Proteins captured by a fendiline photoaffinity probe versus DMSO in Acinetobacter baumannii ATCC 17978

Fendiline, a calcium channel blocker, is the starting point for antibacterial compounds such as CB-F-109. Here live A. baumannii cultures were treated with a photoreactive probe version of the compound at its minimal inhibitory concentration, then UV-irradiated so the probe crosslinks to nearby proteins. Labelled proteins were captured on streptavidin beads and compared with pull-downs from DMSO-treated cells.

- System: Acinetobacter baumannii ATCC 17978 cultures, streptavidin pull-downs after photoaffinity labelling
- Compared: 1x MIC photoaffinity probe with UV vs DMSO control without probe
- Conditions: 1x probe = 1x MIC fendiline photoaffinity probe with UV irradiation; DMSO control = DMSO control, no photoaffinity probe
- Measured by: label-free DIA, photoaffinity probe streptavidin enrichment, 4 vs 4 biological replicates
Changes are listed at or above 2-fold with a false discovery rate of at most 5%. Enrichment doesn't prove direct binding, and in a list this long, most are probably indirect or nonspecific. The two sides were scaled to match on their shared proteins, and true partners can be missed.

Of 890 proteins tested, 137 were enriched.

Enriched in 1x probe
{"Gene name": "AUO97_11055", "Accession": "A0A1E3M124", "Name": "Small-conductance mechanosensitive channel", "Fold": "51-fold", "Same direction in": "4/4"}
{"Gene name": "ABUW_0166", "Accession": "A0A0B9W7U0", "Name": "Outer membrane protein", "Fold": "40-fold", "Same direction in": "4/4"}
{"Gene name": "proY", "Accession": "V5VA78", "Name": "Amino acid permease", "Fold": "31-fold", "Same direction in": "4/4"}
{"Gene name": "AUO97_01585", "Accession": "A0A1E3M6B5", "Name": "Uncharacterized protein", "Fold": "31-fold", "Same direction in": "4/4"}
{"Gene name": "AUO97_11520", "Accession": "A0A059ZJF9", "Name": "EcsC family protein", "Fold": "30-fold", "Same direction in": "4/4"}
{"Gene name": "echA8_2", "Accession": "V5VI84", "Name": "Enoyl-CoA hydratase", "Fold": "25-fold", "Same direction in": "4/4"}
{"Gene name": "gltK", "Accession": "V5VFI2", "Name": "ABC transporter permease subunit", "Fold": "17-fold", "Same direction in": "4/4"}
{"Gene name": "kgtP_1", "Accession": "V5VAN7", "Name": "Alpha-ketoglutarate permease", "Fold": "13-fold", "Same direction in": "4/4"}
{"Gene name": "A1E89_RS11525", "Accession": "V5VE02", "Name": "Universal stress protein", "Fold": "11-fold", "Same direction in": "4/4"}
{"Gene name": "cyoA", "Accession": "A0A0D5YHQ6", "Name": "Ubiquinol oxidase subunit 2", "Fold": "11-fold", "Same direction in": "4/4"}
{"Gene name": "nuoH", "Accession": "V5VG25", "Name": "NADH-quinone oxidoreductase subunit H", "Fold": "11-fold", "Same direction in": "4/4"}
{"Gene name": "tenA", "Accession": "V5VAH9", "Name": "Aminopyrimidine aminohydrolase", "Fold": "9.2-fold", "Same direction in": "4/4"}
{"Gene name": "cstA", "Accession": "V5VCN9", "Name": "Carbon starvation protein A", "Fold": "9.1-fold", "Same direction in": "4/4"}
{"Gene name": "secD", "Accession": "V5V9Y5", "Name": "Protein translocase subunit SecD", "Fold": "9-fold", "Same direction in": "4/4"}
{"Gene name": "actP", "Accession": "A0A7H1NZ26", "Name": "Cation acetate symporter", "Fold": "8.3-fold", "Same direction in": "4/4"}
{"Gene name": "mlaD", "Accession": "V5V921", "Name": "ABC transporter periplasmic substrate-binding protein", "Fold": "7.8-fold", "Same direction in": "4/4"}
{"Gene name": "AUO97_06915", "Accession": "A0A5P1UG32", "Name": "Glycosyltransferase", "Fold": "7.8-fold", "Same direction in": "4/4"}
{"Gene name": "ABR2091_1161", "Accession": "A0A0G4QNM7", "Name": "Membrane protein", "Fold": "7.7-fold", "Same direction in": "4/4"}
{"Gene name": "yibN_1", "Accession": "V5VGU3", "Name": "Rhodanese", "Fold": "7.6-fold", "Same direction in": "4/4"}
{"Gene name": "A1E89_RS14540", "Accession": "V5VGG8", "Name": "Uncharacterized protein", "Fold": "7.3-fold", "Same direction in": "4/4"}
{"Gene name": "gntT", "Accession": "V5VGM2", "Name": "Gluconate permease", "Fold": "6.9-fold", "Same direction in": "4/4"}
{"Gene name": "AUO97_08795", "Accession": "A0A1E3M6L8", "Name": "FHA domain-containing protein", "Fold": "6.6-fold", "Same direction in": "4/4"}
{"Gene name": "sppA", "Accession": "A0A077GNZ5", "Name": "Peptidase S49", "Fold": "6.4-fold", "Same direction in": "4/4"}
{"Gene name": "lgt", "Accession": "V5VGM4", "Name": "Phosphatidylglycerol--prolipoprotein diacylglyceryl transferase", "Fold": "6.1-fold", "Same direction in": "4/4"}
{"Gene name": "A7M90_06400", "Accession": "V5VER8", "Name": "Divalent metal cation transporter", "Fold": "5.9-fold", "Same direction in": "4/4"}
{"Gene name": "A1E89_RS13740", "Accession": "V5VA80", "Name": "Activator of HSP90 ATPase", "Fold": "5.8-fold", "Same direction in": "4/4"}
{"Gene name": "A0141_RS11055", "Accession": "A0A077GHZ9", "Name": "Amino acid permease", "Fold": "5.5-fold", "Same direction in": "4/4"}
{"Gene name": "A7M90_16605", "Accession": "A0A0H4UCN7", "Name": "Zinc ribbon domain-containing protein", "Fold": "5.4-fold", "Same direction in": "4/4"}
{"Gene name": "AUO97_03210", "Accession": "A0A1E3MBQ3", "Name": "VOC family protein", "Fold": "5.4-fold", "Same direction in": "4/4"}
{"Gene name": "blc", "Accession": "A0A059ZEG2", "Name": "Outer membrane lipoprotein Blc", "Fold": "5.2-fold", "Same direction in": "4/4"}
{"Gene name": "AUO97_02750", "Accession": "A0A1E3MBE2", "Name": "DcaP-like protein", "Fold": "5.1-fold", "Same direction in": "4/4"}
{"Gene name": "rplL", "Accession": "V5VHN5", "Name": "Large ribosomal subunit protein bL12", "Fold": "4.9-fold", "Same direction in": "4/4"}
{"Gene name": "ndhC", "Accession": "V5VGE5", "Name": "NADH-quinone oxidoreductase subunit A", "Fold": "4.9-fold", "Same direction in": "4/4"}
{"Gene name": "AUO97_08890", "Accession": "A0A1E3M7Y4", "Name": "DUF4442 domain-containing protein", "Fold": "4.7-fold", "Same direction in": "4/4"}
{"Gene name": "A7M90_14370", "Accession": "V5V8S0", "Name": "LemA", "Fold": "4.5-fold", "Same direction in": "4/4"}
{"Gene name": "gltS", "Accession": "V5VB87", "Name": "Sodium/glutamate symporter", "Fold": "4.4-fold", "Same direction in": "4/4"}
{"Gene name": "lapA", "Accession": "V5VDY0", "Name": "DUF1049 domain-containing protein", "Fold": "3.9-fold", "Same direction in": "4/4"}
{"Gene name": "atpB", "Accession": "V5VI03", "Name": "ATP synthase subunit a", "Fold": "3.8-fold", "Same direction in": "4/4"}
{"Gene name": "A0141_RS14125", "Accession": "V5VCI7", "Name": "Nitroreductase", "Fold": "3.8-fold", "Same direction in": "4/4"}
{"Gene name": "desA3_2", "Accession": "V5VB54", "Name": "Acyl-CoA desaturase", "Fold": "3.6-fold", "Same direction in": "4/4"}
{"Gene name": "A0141_RS16140", "Accession": "V5VBT0", "Name": "Alpha-beta hydrolase family esterase", "Fold": "3.5-fold", "Same direction in": "4/4"}
{"Gene name": "Aba7835_19060", "Accession": "A0A0H4UEU9", "Name": "Ester cyclase", "Fold": "3.4-fold", "Same direction in": "4/4"}
{"Gene name": "ponA", "Accession": "G1C775", "Name": "Penicillin-binding protein 1A", "Fold": "3.4-fold", "Same direction in": "4/4"}
{"Gene name": "A0141_RS14110", "Accession": "V5VE25", "Name": "Uncharacterized protein", "Fold": "3.2-fold", "Same direction in": "4/4"}
{"Gene name": "yggG_2", "Accession": "V5VEU8", "Name": "M48 family metallopeptidase", "Fold": "3.2-fold", "Same direction in": "4/4"}
{"Gene name": "AUO97_03195", "Accession": "A0A1L5TKU9", "Name": "OmpA-like domain-containing protein", "Fold": "3.2-fold", "Same direction in": "4/4"}
{"Gene name": "hom_2", "Accession": "V5VIY3", "Name": "Homoserine dehydrogenase", "Fold": "3.1-fold", "Same direction in": "4/4"}
{"Gene name": "AUO97_12645", "Accession": "A0A1E3M8B2", "Name": "NLPA lipofamily protein", "Fold": "3-fold", "Same direction in": "4/4"}
{"Gene name": "tig", "Accession": "V5VGL2", "Name": "Trigger factor", "Fold": "3-fold", "Same direction in": "4/4"}
{"Gene name": "atpE", "Accession": "V5VHR0", "Name": "ATP synthase subunit c", "Fold": "3-fold", "Same direction in": "4/4"}
{"Gene name": "wzc", "Accession": "V5RDC9", "Name": "Polysaccharide biosynthesis tyrosine autokinase", "Fold": "2.9-fold", "Same direction in": "4/4"}
{"Gene name": "plsB", "Accession": "A0A077G9Z6", "Name": "Glycerol-3-phosphate acyltransferase", "Fold": "2.9-fold", "Same direction in": "4/4"}
{"Gene name": "ABR2091_1637", "Accession": "A0A0G4QPN0", "Name": "NADH(P)-binding family protein", "Fold": "2.8-fold", "Same direction in": "4/4"}
{"Gene name": "A1E89_RS15380", "Accession": "V5VA94", "Name": "Membrane protein", "Fold": "2.8-fold", "Same direction in": "4/4"}
{"Gene name": "ubiB_2", "Accession": "A0A077GTE6", "Name": "ABC transporter", "Fold": "2.7-fold", "Same direction in": "4/4"}
{"Gene name": "AUO97_08645", "Accession": "A0A7U4X876", "Name": "Thiol:disulfide interchange protein", "Fold": "2.7-fold", "Same direction in": "4/4"}
{"Gene name": "gltK_2", "Accession": "V5VDT5", "Name": "ABC transporter permease subunit", "Fold": "2.6-fold", "Same direction in": "4/4"}
{"Gene name": "tolQ_1", "Accession": "V5VIG0", "Name": "Biopolymer transport protein ExbB", "Fold": "2.5-fold", "Same direction in": "4/4"}
{"Gene name": "lldD", "Accession": "V5RDS8", "Name": "L-lactate dehydrogenase", "Fold": "2.5-fold", "Same direction in": "4/4"}
{"Gene name": "AUO97_01300", "Accession": "A0A7U4X5N1", "Name": "FAD-dependent oxidoreductase", "Fold": "2.5-fold", "Same direction in": "4/4"}
{"Gene name": "nlpE", "Accession": "A0A059ZIQ0", "Name": "Copper homeostasis protein", "Fold": "2.4-fold", "Same direction in": "4/4"}
{"Gene name": "AB945B12_01041", "Accession": "A0A0D7SDM5", "Name": "Uncharacterized protein", "Fold": "2.4-fold", "Same direction in": "4/4"}
{"Gene name": "AUO97_03750", "Accession": "A0A7U4X6I0", "Name": "Copper-translocating P-type ATPase", "Fold": "2.3-fold", "Same direction in": "4/4"}
{"Gene name": "AUO97_02860", "Accession": "A0A1E3MBJ5", "Name": "diacylglycerol O-acyltransferase", "Fold": "2.3-fold", "Same direction in": "4/4"}
{"Gene name": "cysE", "Accession": "V5VDW2", "Name": "serine O-acetyltransferase", "Fold": "2.2-fold", "Same direction in": "4/4"}
{"Gene name": "feoB", "Accession": "A0A0B9XB88", "Name": "Ferrous iron transport protein B", "Fold": "2.2-fold", "Same direction in": "4/4"}
{"Gene name": "rpoD", "Accession": "V5V9Y3", "Name": "RNA polymerase sigma factor RpoD", "Fold": "2.2-fold", "Same direction in": "4/4"}
{"Gene name": "AUO97_11575", "Accession": "A0A1E3MAS3", "Name": "DNA translocase FtsK", "Fold": "2.1-fold", "Same direction in": "4/4"}
{"Gene name": "dacC", "Accession": "G1C735", "Name": "serine-type D-Ala-D-Ala carboxypeptidase", "Fold": "2.1-fold", "Same direction in": "4/4"}
{"Gene name": "gcd", "Accession": "V5V9J0", "Name": "Glucose dehydrogenase", "Fold": "2.1-fold", "Same direction in": "4/4"}
{"Gene name": "A0141_RS09645", "Accession": "V5VEP0", "Name": "Protein tolA", "Fold": "2-fold", "Same direction in": "4/4"}

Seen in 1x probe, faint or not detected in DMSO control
{"Gene": "A0141_RS07785", "Accession": "V5VH33", "Description": "Ancillary SecYEG translocon subunit", "Replicates detected": "4/4"}
{"Gene": "A7M90_04760", "Accession": "V5VBD2", "Description": "EsvE2", "Replicates detected": "4/4"}
{"Gene": "A0141_RS10940", "Accession": "A0A077GGD9", "Description": "ABC transporter permease", "Replicates detected": "4/4"}
{"Gene": "hscB", "Accession": "V5VDI8", "Description": "Co-chaperone protein HscB homolog", "Replicates detected": "4/4"}
{"Gene": "AUO97_12210", "Accession": "A0A1E3MA30", "Description": "Uncharacterized protein", "Replicates detected": "4/4"}
{"Gene": "AUO97_06545", "Accession": "A0A1E3M3V0", "Description": "Uncharacterized protein", "Replicates detected": "4/4"}
{"Gene": "AUO97_18560", "Accession": "A0A0H4UVN1", "Description": "Glutathione S-transferase", "Replicates detected": "4/4"}
{"Gene": "AUO97_04555", "Accession": "A0A7U4X6T9", "Description": "Uncharacterized protein", "Replicates detected": "4/4"}
{"Gene": "AUO97_05195", "Accession": "A0A1E3M9P2", "Description": "Uncharacterized protein", "Replicates detected": "4/4"}
{"Gene": "sstT", "Accession": "V5VDP0", "Description": "Serine/threonine transporter SstT", "Replicates detected": "4/4"}
{"Gene": "AUO97_04240", "Accession": "A0A7U4X6N8", "Description": "TRAP C4-dicarboxylate transport system permease DctM subunit domain-containing protein", "Replicates detected": "4/4"}
{"Gene": "A0141_RS14580", "Accession": "A0A059ZS83", "Description": "DUF4339 domain-containing protein", "Replicates detected": "4/4"}
{"Gene": "dsbG", "Accession": "A0A0H4UFH2", "Description": "", "Replicates detected": "4/4"}
{"Gene": "cyoB", "Accession": "V5VC03", "Description": "Cytochrome bo(3) ubiquinol oxidase subunit 1", "Replicates detected": "4/4"}
{"Gene": "AUO97_17465", "Accession": "A0A1E3M924", "Description": "Cytochrome d terminal oxidase subunit 1", "Replicates detected": "4/4"}
{"Gene": "gltP", "Accession": "V5VHA4", "Description": "Probable proton/glutamate-aspartate symporter", "Replicates detected": "4/4"}
{"Gene": "bamD", "Accession": "A0A1E3M1K3", "Description": "Outer membrane protein assembly factor BamD", "Replicates detected": "4/4"}
{"Gene": "AUO97_05515", "Accession": "A0A1E3MA00", "Description": "NADPH:quinone oxidoreductase", "Replicates detected": "4/4"}
{"Gene": "A1E89_RS08780", "Accession": "A0A086HUF4", "Description": "Membrane protein", "Replicates detected": "4/4"}
{"Gene": "secF", "Accession": "V5V9C7", "Description": "Protein-export membrane protein SecF", "Replicates detected": "4/4"}
{"Gene": "dctA", "Accession": "V5VBM2", "Description": "C4-dicarboxylate transport protein", "Replicates detected": "4/4"}
{"Gene": "A7M90_10930", "Accession": "A0A077GCG2", "Description": "ATPase", "Replicates detected": "4/4"}
{"Gene": "A0141_RS14395", "Accession": "A0A0H4UKI1", "Description": "Lipoprotein", "Replicates detected": "4/4"}
{"Gene": "AUO97_14690", "Accession": "A0A0H4UXK8", "Description": "Cytochrome ubiquinol oxidase subunit I", "Replicates detected": "4/4"}
{"Gene": "yhjE_1", "Accession": "A0A077GH01", "Description": "MFS transporter", "Replicates detected": "4/4"}
{"Gene": "lysP_1", "Accession": "V5VAX2", "Description": "Amino acid transporter", "Replicates detected": "4/4"}
{"Gene": "agcS", "Accession": "V5VBQ0", "Description": "Alanine/glycine transport protein", "Replicates detected": "4/4"}
{"Gene": "mqo", "Accession": "V5VFL1", "Description": "Probable malate:quinone oxidoreductase", "Replicates detected": "4/4"}
{"Gene": "AUO97_17175", "Accession": "A0A1E3M570", "Description": "MFS transporter", "Replicates detected": "4/4"}
{"Gene": "AB945B12_00261", "Accession": "A0A1E3M6Y7", "Description": "Oxidoreductase", "Replicates detected": "4/4"}
{"Gene": "uppP", "Accession": "V5VA76", "Description": "Undecaprenyl-diphosphatase", "Replicates detected": "4/4"}
{"Gene": "AUO97_11760", "Accession": "A0A1E3MB14", "Description": "Uncharacterized protein", "Replicates detected": "4/4"}
{"Gene": "rseP", "Accession": "A0A090B9Z0", "Description": "Zinc metalloprotease", "Replicates detected": "4/4"}
{"Gene": "purP", "Accession": "V5VF52", "Description": "Guanine permease", "Replicates detected": "4/4"}
{"Gene": "mscS_1", "Accession": "A0A059ZV10", "Description": "Small-conductance mechanosensitive channel", "Replicates detected": "4/4"}
{"Gene": "ftsL", "Accession": "V5V989", "Description": "Cell division protein FtsL", "Replicates detected": "4/4"}
{"Gene": "nuoN", "Accession": "V5VG26", "Description": "NADH-quinone oxidoreductase subunit N", "Replicates detected": "4/4"}
{"Gene": "AUO97_08895", "Accession": "A0A1E3M808", "Description": "Alpha/beta hydrolase", "Replicates detected": "4/4"}
{"Gene": "phaF", "Accession": "V5VF61", "Description": "Phasin family protein", "Replicates detected": "4/4"}
{"Gene": "atoE", "Accession": "A0A081H4N7", "Description": "Short chain fatty acid transporter family protein", "Replicates detected": "4/4"}
{"Gene": "ybdG", "Accession": "V5VCC3", "Description": "Mechanosensitive ion channel", "Replicates detected": "4/4"}
{"Gene": "A7M90_18985", "Accession": "V5VA16", "Description": "Apolipoprotein A1/A4/E domain", "Replicates detected": "4/4"}
{"Gene": "AB945B12_01453", "Accession": "A0A1E3MAL8", "Description": "Membrane protein", "Replicates detected": "4/4"}
{"Gene": "A0141_RS01440", "Accession": "A0A081GZ00", "Description": "Probable membrane transporter protein", "Replicates detected": "4/4"}
{"Gene": "ftsW", "Accession": "V5VHI9", "Description": "Probable peptidoglycan glycosyltransferase FtsW", "Replicates detected": "4/4"}
{"Gene": "czcA_1", "Accession": "A0A1E3M9M2", "Description": "Cation transporter", "Replicates detected": "4/4"}
{"Gene": "AUO97_05100", "Accession": "A0A1E3M9Q9", "Description": "Uncharacterized protein", "Replicates detected": "4/4"}
{"Gene": "htpX", "Accession": "V5VA46", "Description": "Protease HtpX", "Replicates detected": "4/4"}
{"Gene": "lepB", "Accession": "V5VCE2", "Description": "Signal peptidase I", "Replicates detected": "4/4"}
{"Gene": "ACX61_17725", "Accession": "A0A0H4UUL7", "Description": "Membrane protein", "Replicates detected": "4/4"}
{"Gene": "rodA", "Accession": "V5VCX9", "Description": "Peptidoglycan glycosyltransferase MrdB", "Replicates detected": "4/4"}
{"Gene": "A1E89_RS10865", "Accession": "V5VFJ0", "Description": "Hemolysin", "Replicates detected": "4/4"}
{"Gene": "AUO97_14270", "Accession": "A0A1E3M2Q9", "Description": "Catalase-related peroxidase", "Replicates detected": "4/4"}
{"Gene": "AUO97_01320", "Accession": "A0A1E3M6B3", "Description": "Uncharacterized protein", "Replicates detected": "4/4"}
{"Gene": "A0141_RS16440", "Accession": "V5VIZ9", "Description": "Accessory factor UbiK family protein", "Replicates detected": "4/4"}
{"Gene": "uspA-1", "Accession": "V5VA09", "Description": "Universal stress protein", "Replicates detected": "4/4"}
{"Gene": "yajC", "Accession": "V5V9Y6", "Description": "Sec translocon accessory complex subunit YajC", "Replicates detected": "4/4"}
{"Gene": "rplJ", "Accession": "V5VIV0", "Description": "Large ribosomal subunit protein uL10", "Replicates detected": "4/4"}
{"Gene": "AUO97_02645", "Accession": "A0A1E3MBF5", "Description": "Recombinase", "Replicates detected": "4/4"}
{"Gene": "ubiJ", "Accession": "A0A059ZCS5", "Description": "Ubiquinone biosynthesis protein", "Replicates detected": "4/4"}
{"Gene": "bfmS", "Accession": "Q2VSW5", "Description": "histidine kinase", "Replicates detected": "4/4"}
{"Gene": "AUO97_01030", "Accession": "A0A1E3M6B1", "Description": "MFS transporter", "Replicates detected": "4/4"}
{"Gene": "sdhC", "Accession": "A0A086I1Y6", "Description": "Succinate dehydrogenase cytochrome b556 subunit", "Replicates detected": "4/4"}
{"Gene": "AUO97_10440", "Accession": "A0A1E3M7B6", "Description": "Uncharacterized protein", "Replicates detected": "4/4"}
{"Gene": "bamB", "Accession": "V5VGU9", "Description": "Outer membrane protein assembly factor BamB", "Replicates detected": "4/4"}
{"Gene": "pitA", "Accession": "A0A059ZH94", "Description": "Phosphate transporter", "Replicates detected": "4/4"}

Most strongly enriched proteins are inner-membrane proteins: a mechanosensitive channel, amino acid and alpha-ketoglutarate permeases, SecD, and respiratory chain subunits (NuoH, CyoA). That fits a hydrophobic probe that partitions into the membrane. Enrichment against a no-probe control picks up both specific and nonspecific binders, so competition with the parent compound is needed to single out true targets.